Proteome of mouse metaphase II (MII) oocytes [1-273 of 1639]

Mouse oocytes that had completed the first meiotic division and arrested at metaphase II, the stage at which they are ovulated and fertilized, were analysed whole after removal of the zona pellucida. Proteins were measured by label-free mass spectrometry.

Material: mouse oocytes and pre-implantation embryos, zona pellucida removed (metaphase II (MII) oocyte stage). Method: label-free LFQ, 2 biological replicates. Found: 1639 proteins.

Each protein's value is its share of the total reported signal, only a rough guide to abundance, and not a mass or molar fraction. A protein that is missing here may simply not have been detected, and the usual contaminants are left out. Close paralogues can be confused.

Padi6 (Inactive protein-arginine deiminase type-6): 12%; Ldhb (L-lactate dehydrogenase B chain): 10%; Nlrp14 (NACHT, LRR and PYD domains-containing protein 14): 3.9%; Uchl1 (Ubiquitin carboxyl-terminal hydrolase isozyme L1): 3.2%; Nlrp5 (NACHT, LRR and PYD domains-containing protein 5): 3.1%; Hsp90aa1 (Heat shock protein HSP 90-alpha): 2.8%; Prdx1 (Peroxiredoxin-1): 2.1%; Actg1 (Actin, cytoplasmic 2): 2%; Hspa8 (Heat shock cognate 71 kDa protein): 2%; Tle6 (Transducin-like enhancer protein 6): 1.9%; Dnmt1 (DNA (cytosine-5)-methyltransferase 1): 1.9%; Uhrf1 (E3 ubiquitin-protein ligase UHRF1): 1.8%.
Tuba1c (Tubulin alpha-1C chain): 1.7%; Khdc3 (KH domain-containing protein 3): 1.6%; Rps27a/Ubb/Ubc (Ubiquitin-ribosomal protein eS31 fusion protein): 1.3%; Ooep (Oocyte-expressed protein homolog): 1.2%; Hsp90b1 (Endoplasmin): 1.1%; Nlrp4f (NACHT, LRR and PYD domains-containing protein 4F): 1%; Skp1 (S-phase kinase-associated protein 1): 1%; Pkm (Pyruvate kinase PKM): 0.97%; Ywhaz (14-3-3 protein zeta/delta): 0.92%; Eef1a1 (Elongation factor 1-alpha 1): 0.86%; Tubb4b (Tubulin beta-4B chain): 0.85%; Pdia3 (Protein disulfide-isomerase A3): 0.81%.
Pla2g4c (Cytosolic phospholipase A2 gamma): 0.76%; Bpgm (Bisphosphoglycerate mutase): 0.69%; Prdx2 (Peroxiredoxin-2): 0.69%; G6pdx (Glucose-6-phosphate 1-dehydrogenase X): 0.65%; Cltc (Clathrin heavy chain 1): 0.64%; Pecr (Peroxisomal trans-2-enoyl-CoA reductase): 0.61%; Hspa5 (Endoplasmic reticulum chaperone BiP): 0.61%; Cfl1 (Cofilin-1): 0.57%; Npm2 (Nucleoplasmin-2): 0.57%; Akr1b1 (Aldo-keto reductase family 1 member B1): 0.56%; Rdx (Radixin): 0.46%; Pebp1 (Phosphatidylethanolamine-binding protein 1): 0.44%.
Aldh2 (Aldehyde dehydrogenase, mitochondrial): 0.39%; Prdx4 (Peroxiredoxin-4): 0.36%; Ywhag (14-3-3 protein gamma): 0.36%; Oas1c (Inactive 2'-5' oligoadenylate synthetase 1C): 0.36%; Gyg1 (Glycogenin-1): 0.34%; Gapdh (Glyceraldehyde-3-phosphate dehydrogenase): 0.34%; Spin1 (Spindlin-1): 0.34%; Nlrp9b (NACHT, LRR and PYD domains-containing protein 9B): 0.32%; Ddb1 (DNA damage-binding protein 1): 0.32%; Calr (Calreticulin): 0.32%; Sod1 (Superoxide dismutase [Cu-Zn]): 0.32%; Anxa7 (Annexin A7): 0.31%.
Nudt5 (ADP-sugar pyrophosphatase): 0.3%; Zbed3 (Zinc finger BED domain-containing protein 3): 0.3%; Ckb (Creatine kinase B-type): 0.3%; Gstm5 (Glutathione S-transferase Mu 5): 0.29%; Hspd1 (60 kDa heat shock protein, mitochondrial): 0.29%; Gdpd1 (Lysophospholipase D GDPD1): 0.29%; Cul1 (Cullin-1): 0.28%; Cryl1 (Lambda-crystallin homolog): 0.28%; Ppia (Peptidyl-prolyl cis-trans isomerase A): 0.27%; Gdi2 (Rab GDP dissociation inhibitor beta): 0.26%; Astl (Astacin-like metalloendopeptidase): 0.25%; Aldh7a1 (Alpha-aminoadipic semialdehyde dehydrogenase): 0.25%.
Mtmr14 (Phosphatidylinositol-3,5-bisphosphate 3-phosphatase MTMR14): 0.24%; Ube2d3 (Ubiquitin-conjugating enzyme E2 D3): 0.23%; Rab14 (Ras-related protein Rab-14): 0.23%; Uba1 (Ubiquitin-like modifier-activating enzyme 1): 0.23%; Oas1d (Inactive 2'-5'-oligoadenylate synthase 1D): 0.22%; Eef2 (Elongation factor 2): 0.21%; Aldoa (Fructose-bisphosphate aldolase A): 0.2%; Ran (GTP-binding nuclear protein Ran): 0.2%; Mvp (Major vault protein): 0.19%; Aldh9a1 (4-trimethylaminobutyraldehyde dehydrogenase): 0.19%; P4hb (Protein disulfide-isomerase): 0.19%; Tubb2a (Tubulin beta-2A chain): 0.19%.
Prdx5 (Peroxiredoxin-5, mitochondrial): 0.19%; Myh9 (Myosin-9): 0.18%; Hsph1 (Heat shock protein 105 kDa): 0.17%; Atp5f1a (ATP synthase F(1) complex subunit alpha, mitochondrial): 0.17%; Ywhae (14-3-3 protein epsilon): 0.16%; Pdcd6ip (Programmed cell death 6-interacting protein): 0.16%; Atp5f1b (ATP synthase F(1) complex catalytic subunit beta, mitochondrial): 0.16%; Vcp (Transitional endoplasmic reticulum ATPase): 0.16%; Hspe1 (10 kDa heat shock protein, mitochondrial): 0.16%; Mdh2 (Malate dehydrogenase, mitochondrial): 0.16%; Cfl2 (Cofilin-2): 0.16%; Hsp90ab1 (Heat shock protein HSP 90-beta): 0.15%.
Nlrp4a (NACHT, LRR and PYD domains-containing protein 4A): 0.15%; Rab1a (Ras-related protein Rab-1A): 0.15%; Eif4a1 (Eukaryotic initiation factor 4A-I): 0.14%; Rab11b/Rab11a (Ras-related protein Rab-11B): 0.14%; Cand1 (Cullin-associated NEDD8-dissociated protein 1): 0.14%; Ywhaq (14-3-3 protein theta): 0.14%; Ggct (Gamma-glutamylcyclotransferase): 0.14%; Stip1 (Stress-induced-phosphoprotein 1): 0.13%; Akr1a1 (Aldo-keto reductase family 1 member A1): 0.13%; Hspa4 (Heat shock 70 kDa protein 4): 0.13%; Ybx2 (Y-box-binding protein 2): 0.13%; Paox (Peroxisomal N(1)-acetyl-spermine/spermidine oxidase): 0.13%.
St13 (Hsc70-interacting protein): 0.12%; Eno1 (Alpha-enolase): 0.12%; Pfn1 (Profilin-1): 0.12%; Aass (Alpha-aminoadipic semialdehyde synthase, mitochondrial): 0.11%; Gsta4 (Glutathione S-transferase A4): 0.11%; Vdac3 (Non-selective voltage-gated ion channel VDAC3): 0.11%; Acat1 (Acetyl-CoA acetyltransferase, mitochondrial): 0.11%; Rab7a (Ras-related protein Rab-7a): 0.11%; Ecpas (Proteasome adapter and scaffold protein ECM29): 0.11%; Plaa (Phospholipase A-2-activating protein): 0.11%; Lcp1 (Plastin-2): 0.1%; Adss2 (Adenylosuccinate synthetase isozyme 2): 0.1%.
Marchf5 (E3 ubiquitin-protein ligase MARCHF5): 0.1%; Dstn (Destrin): 0.1%; Nsf (Vesicle-fusing ATPase): 0.1%; Nlrp4b (NACHT, LRR and PYD domains-containing protein 4B): 0.1%; Sugt1 (Protein SGT1 homolog): 0.098%; Ldhc (L-lactate dehydrogenase C chain): 0.097%; Slc25a5 (ADP/ATP translocase 2): 0.097%; Rufy1 (RUN and FYVE domain-containing protein 1): 0.095%; Tpt1 (Translationally-controlled tumor protein): 0.094%; Ddx19a (ATP-dependent RNA helicase DDX19A): 0.094%; Miox (Inositol oxygenase): 0.093%; Rab2a (Ras-related protein Rab-2A): 0.091%.
Tmem14c (Transmembrane protein 14C): 0.091%; Anxa6 (Annexin A6): 0.09%; Ogdh (2-oxoglutarate dehydrogenase complex component E1): 0.087%; Ddx6 (Probable ATP-dependent RNA helicase DDX6): 0.087%; Kpnb1 (Importin subunit beta-1): 0.086%; Dld (Dihydrolipoyl dehydrogenase, mitochondrial): 0.086%; Hyou1 (Hypoxia up-regulated protein 1): 0.085%; Flnb (Filamin-B): 0.085%; Otub1 (Ubiquitin thioesterase OTUB1): 0.084%; Igf2bp2 (Insulin-like growth factor 2 mRNA-binding protein 2): 0.083%; Pdia4 (Protein disulfide-isomerase A4): 0.081%; Tkt (Transketolase): 0.079%.
Mgst3 (Glutathione S-transferase 3, mitochondrial): 0.079%; Gmds (GDP-mannose 4,6 dehydratase): 0.078%; Nipsnap2 (Protein NipSnap homolog 2): 0.078%; Rab3d (Ras-related protein Rab-3D): 0.078%; Eloc (Elongin-C): 0.077%; Actn4 (Alpha-actinin-4): 0.077%; Tomm34 (Mitochondrial import receptor subunit TOM34): 0.077%; Arf1/Arf3/Arf2 (ADP-ribosylation factor 1): 0.076%; Wdr1 (WD repeat-containing protein 1): 0.076%; Rab6a/Rab6b (Ras-related protein Rab-6A): 0.075%; Eea1 (Early endosome antigen 1): 0.071%; Dppa5a (Developmental pluripotency-associated protein 5A): 0.07%.
Apeh (Acylamino-acid-releasing enzyme): 0.07%; Pdia6 (Protein disulfide-isomerase A6): 0.07%; Kbtbd8 (Kelch repeat and BTB domain-containing protein 8): 0.069%; Fabp5 (Fatty acid-binding protein 5): 0.068%; Fbxw15 (F-box/WD repeat-containing protein 15): 0.068%; Arhgdia (Rho GDP-dissociation inhibitor 1): 0.068%; Usp9x (Ubiquitin carboxyl-terminal hydrolase 9X): 0.068%; Dynll2 (Dynein light chain 2, cytoplasmic): 0.068%; Phb1 (Prohibitin 1): 0.068%; Cct2 (T-complex protein 1 subunit beta): 0.068%; Nap1l4 (Nucleosome assembly protein 1-like 4): 0.067%; Gda (Guanine deaminase): 0.067%.
Hspa9 (Stress-70 protein, mitochondrial): 0.066%; Dcakd (Dephospho-CoA kinase domain-containing protein): 0.064%; Ube2k (Ubiquitin-conjugating enzyme E2 K): 0.064%; Bcl2l10 (Bcl-2-like protein 10): 0.064%; Nudc (Nuclear migration protein nudC): 0.064%; Pgk1 (Phosphoglycerate kinase 1): 0.064%; Cops4 (COP9 signalosome complex subunit 4): 0.064%; Pgs1 (CDP-diacylglycerol--glycerol-3-phosphate 3-phosphatidyltransferase, mitochondrial): 0.063%; Vapa (Vesicle-associated membrane protein-associated protein A): 0.062%; Cct8 (T-complex protein 1 subunit theta): 0.062%; Rab21 (Ras-related protein Rab-21): 0.062%; Ak4 (Adenylate kinase 4, mitochondrial): 0.062%.
Tcp1 (T-complex protein 1 subunit alpha): 0.061%; Glrx (Glutaredoxin-1): 0.06%; Dync1h1 (Cytoplasmic dynein 1 heavy chain 1): 0.059%; Immt (MICOS complex subunit Mic60): 0.059%; Acox3 (Peroxisomal acyl-coenzyme A oxidase 3): 0.059%; Phb2 (Prohibitin-2): 0.058%; Copa (Coatomer subunit alpha): 0.057%; Cct3 (T-complex protein 1 subunit gamma): 0.056%; Psmd5 (26S proteasome non-ATPase regulatory subunit 5): 0.054%; Cct4 (T-complex protein 1 subunit delta): 0.054%; Gstp1/Gstp2 (Glutathione S-transferase P 1): 0.053%; Eef1g (Elongation factor 1-gamma): 0.053%.
Cct6a (T-complex protein 1 subunit zeta): 0.053%; Rnf114 (E3 ubiquitin-protein ligase RNF114): 0.053%; Tacc3 (Transforming acidic coiled-coil-containing protein 3): 0.053%; Pls1 (Plastin-1): 0.052%; Cct5 (T-complex protein 1 subunit epsilon): 0.051%; Ywhab (14-3-3 protein beta/alpha): 0.051%; Eif5a (Eukaryotic translation initiation factor 5A-1): 0.051%; Elob (Elongin-B): 0.051%; Kpna2 (Importin subunit alpha-1): 0.05%; Park7 (Parkinson disease protein 7 homolog): 0.05%; Chchd2 (Coiled-coil-helix-coiled-coil-helix domain-containing protein 2): 0.05%; Ppib (Peptidyl-prolyl cis-trans isomerase B): 0.05%.
Arl8b (ADP-ribosylation factor-like protein 8B): 0.049%; Gpi (Glucose-6-phosphate isomerase): 0.049%; Dnaja2 (DnaJ homolog subfamily A member 2): 0.049%; Cct7 (T-complex protein 1 subunit eta): 0.048%; Arg2 (Arginase-2, mitochondrial): 0.048%; Nlrp9a (NACHT, LRR and PYD domains-containing protein 9A): 0.047%; Myl6 (Myosin light polypeptide 6): 0.046%; Cul4b (Cullin-4B): 0.046%; Dnm1l (Dynamin-1-like protein): 0.045%; Idh3a (Isocitrate dehydrogenase [NAD] subunit alpha, mitochondrial): 0.045%; Tubb6 (Tubulin beta-6 chain): 0.045%; Pdcd5 (Programmed cell death protein 5): 0.045%.
Mdh1 (Malate dehydrogenase, cytoplasmic): 0.045%; Zp2 (Zona pellucida sperm-binding protein 2): 0.044%; Calm3/Calm2/Calm1/… (Calmodulin-3): 0.044%; Carhsp1 (Calcium-regulated heat stable protein 1): 0.044%; Bub1b (Mitotic checkpoint serine/threonine-protein kinase BUB1 beta): 0.044%; Myh11 (Myosin-11): 0.043%; Lonp1 (Lon protease homolog, mitochondrial): 0.042%; Cox4i1 (Cytochrome c oxidase subunit 4 isoform 1, mitochondrial): 0.042%; Cycs (Cytochrome c, somatic): 0.042%; Ube2m (NEDD8-conjugating enzyme Ubc12): 0.042%; Thop1 (Thimet oligopeptidase): 0.042%; H4c1 (Histone H4): 0.041%.
Gnpda2 (Glucosamine-6-phosphate deaminase 2): 0.041%; Cops3 (COP9 signalosome complex subunit 3): 0.04%; Ahsa1 (Activator of 90 kDa heat shock protein ATPase homolog 1): 0.04%; Vamp7 (Vesicle-associated membrane protein 7): 0.04%; Copb1 (Coatomer subunit beta): 0.039%; Copb2 (Coatomer subunit beta'): 0.039%; Cops7a (COP9 signalosome complex subunit 7a): 0.039%; Ipo5 (Importin-5): 0.039%; Slc25a31 (ADP/ATP translocase 4): 0.038%; Impdh2 (Inosine-5'-monophosphate dehydrogenase 2): 0.038%; Ap1b1 (AP-1 complex subunit beta-1): 0.038%; Lsm14b (Protein LSM14 homolog B): 0.038%.
Atp6v1a (V-type proton ATPase catalytic subunit A): 0.037%; Tpi1 (Triosephosphate isomerase): 0.037%; Gps1 (COP9 signalosome complex subunit 1): 0.037%; Lamb1 (Laminin subunit beta-1): 0.037%; Hist1h2af/H2ac12/H2ac15/… (Histone H2A type 1-F): 0.036%; Rps3 (Small ribosomal subunit protein uS3): 0.036%; Hsd17b4 (Peroxisomal multifunctional enzyme type 2): 0.036%; Polr2g (DNA-directed RNA polymerase II subunit RPB7): 0.036%; Canx (Calnexin): 0.036%; Upp1 (Uridine phosphorylase 1): 0.036%; Arpc4 (Actin-related protein 2/3 complex subunit 4): 0.036%; Mecr (Enoyl-[acyl-carrier-protein] reductase, mitochondrial): 0.035%.
Atp5po (ATP synthase peripheral stalk subunit OSCP, mitochondrial): 0.035%; Psmd9 (26S proteasome non-ATPase regulatory subunit 9): 0.035%; Cisd1 (CDGSH iron-sulfur domain-containing protein 1): 0.035%; Ptges3 (Prostaglandin E synthase 3): 0.035%; Akr7a2 (Aflatoxin B1 aldehyde reductase member 2): 0.035%; Pcna (Proliferating cell nuclear antigen): 0.035%; Uba6 (Ubiquitin-like modifier-activating enzyme 6): 0.034%; Ywhah (14-3-3 protein eta): 0.033%; Ddx3x/D1Pas1 (ATP-dependent RNA helicase DDX3X): 0.033%; Txndc5 (Thioredoxin domain-containing protein 5): 0.033%; Mif (Macrophage migration inhibitory factor): 0.033%; Gdf9 (Growth/differentiation factor 9): 0.033%.
Uqcrc2 (Cytochrome b-c1 complex subunit 2, mitochondrial): 0.032%; Rars1 (Arginine--tRNA ligase, cytoplasmic): 0.032%; Ddt (D-dopachrome decarboxylase): 0.032%; Cs (Citrate synthase, mitochondrial): 0.032%; Ppp2r1a (Serine/threonine-protein phosphatase 2A 65 kDa regulatory subunit A alpha isoform): 0.032%; Cyb5r3 (NADH-cytochrome b5 reductase 3): 0.032%; Tuba4a (Tubulin alpha-4A chain): 0.031%; Hint1 (Adenosine 5'-monophosphoramidase HINT1): 0.031%; Daglb (Diacylglycerol lipase-beta): 0.031%; Atg16l1 (Autophagy-related protein 16-1): 0.031%; Rab5c (Ras-related protein Rab-5C): 0.031%; Rhoa/Rhoc (Transforming protein RhoA): 0.031%.
Acta1/Actc1/Actg2/… (Actin, alpha skeletal muscle): 0.031%; Isyna1 (Inositol-3-phosphate synthase 1): 0.031%; Rpl12 (Large ribosomal subunit protein uL11): 0.031%; Rps16 (Small ribosomal subunit protein uS9): 0.031%; Rac1/Rac2/Rac3 (Ras-related C3 botulinum toxin substrate 1): 0.031%; Pcbp1 (Poly(rC)-binding protein 1): 0.031%; Gatd3 (Glutamine amidotransferase-like class 1 domain-containing protein 3, mitochondrial): 0.03%; Dlst (Dihydrolipoyllysine-residue succinyltransferase component of 2-oxoglutarate dehydrogenase complex, mitochondrial): 0.03%; Fahd2a (Oxaloacetate tautomerase Fahd2a, mitochondrial): 0.03%.

Maternal stores built up during oocyte growth dominate: Padi6 and lactate dehydrogenase B lead the list, and Nlrp14 and subcortical maternal complex members (Nlrp5, Tle6, Ooep, Khdc3) are also near the top. Abundant antioxidant enzymes such as peroxiredoxins 1, 2 and 4 and Sod1 are also prominent.